# Mouse whole-brain proteome at 8 weeks compared with 4 weeks of age

Whole brains from C57BL/6J mice of both sexes were compared at 4 and 8 weeks of age, the transition from juvenile to young adult, using label-free data-independent acquisition mass spectrometry after saline perfusion.

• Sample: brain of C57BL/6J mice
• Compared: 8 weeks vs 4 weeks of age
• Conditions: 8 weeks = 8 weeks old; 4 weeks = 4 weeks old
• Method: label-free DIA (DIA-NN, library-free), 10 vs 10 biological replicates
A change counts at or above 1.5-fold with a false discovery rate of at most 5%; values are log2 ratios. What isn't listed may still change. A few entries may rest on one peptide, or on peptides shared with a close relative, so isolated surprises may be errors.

Of 7588 proteins compared, 9 were higher and 9 lower in “8 weeks” than in “4 weeks”.

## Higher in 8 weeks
Alpha-crystallin B chain (Cryab): +1.1, q=0.02; Reversion-inducing cysteine-rich protein with Kazal motifs (Reck): +1.1, q=0.03; Leukocyte elastase inhibitor A (Serpinb1a): +1.1, q=0.03; Germinal-center associated nuclear protein (Mcm3ap): +0.9, q=0.05; CD82 antigen (Cd82): +0.8, q=0.04; Serine protease HTRA1 (Htra1): +0.7, q=0.02; Acetyl-Coenzyme A acetyltransferase 3 (Acat3): +0.7, q=0.03; Prosaposin receptor GPR37 (Gpr37): +0.6, q=0.03; Phospholemman (Fxyd1): +0.6, q=0.03.

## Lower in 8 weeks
Large ribosomal subunit protein bL34m (Mrpl34): -1.2, q=0.03; Fatty acid-binding protein, brain (Fabp7): -0.9, q=0.04; MARCKS-related protein (Marcksl1): -0.8, q=0.02; Steroid hormone receptor ERR1 (Esrra): -0.7, q=0.03; 2-hydroxyacylsphingosine 1-beta-galactosyltransferase (Ugt8): -0.7, q=0.03; Plexin-B3 (Plxnb3): -0.7, q=0.03; Complement component C1q receptor (Cd93): -0.7, q=0.04; Tubulin beta-2B chain (Tubb2b): -0.6, q=0.02; Dihydropyrimidinase-related protein 3 (Dpysl3): -0.6, q=0.02.

Few proteins differ, and the changes are small. Those that do change extend earlier maturation trends: the glial and myelin-associated proteins Cryab and Gpr37 rise, while developmental proteins such as Fabp7, Marcksl1, Dpysl3 and Tubb2b decline slightly.